# Cricetulus griseus I79_002008 (Serine/threonine-protein phosphatase)

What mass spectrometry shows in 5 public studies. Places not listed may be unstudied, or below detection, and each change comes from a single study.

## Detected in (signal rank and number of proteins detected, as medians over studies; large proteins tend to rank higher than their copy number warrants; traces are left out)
- CHO-K1 cells | rank 550 of 4400 (3 studies, 370 to 1300)
- CHO-K1GS cells | rank 1100 of 4700 (1 study)
- V79 cells | rank 970 of 2200 (1 study)

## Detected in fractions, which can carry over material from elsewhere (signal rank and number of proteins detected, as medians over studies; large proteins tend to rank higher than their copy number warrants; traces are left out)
- CHO cells, subcellular fractions pooled | rank 850 of 4600 (1 study)